== Drosophila melanogaster PolD3 (DNA polymerase delta subunit 3) ==

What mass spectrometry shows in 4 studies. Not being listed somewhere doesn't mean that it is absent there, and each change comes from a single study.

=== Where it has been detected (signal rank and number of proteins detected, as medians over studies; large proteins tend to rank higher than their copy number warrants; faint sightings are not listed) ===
- embryo; #590 of 1600 (1 study)
- preblastoderm embryo extract; #1000 of 2500 (1 study)

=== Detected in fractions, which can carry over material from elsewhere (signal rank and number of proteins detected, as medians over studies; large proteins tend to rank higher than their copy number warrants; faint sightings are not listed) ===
- L2-4 cells, final pellet; #590 of 3300 (1 study)

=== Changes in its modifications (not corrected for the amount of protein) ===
- K105 SUMOylation (diGly remnant on lysine) (Q9Y118): 6xHis-SUMO-TR pull-down vs wild-type control pull-down, in ovaries of adult Drosophila melanogaster, Ni-affinity purified and K-GG enriched: quantified only in His-SUMO (n=3)
- K147 SUMOylation (diGly remnant on lysine) (Q9Y118): 6xHis-SUMO-TR pull-down vs wild-type control pull-down, in ovaries of adult Drosophila melanogaster, Ni-affinity purified and K-GG enriched: quantified only in His-SUMO (n=3)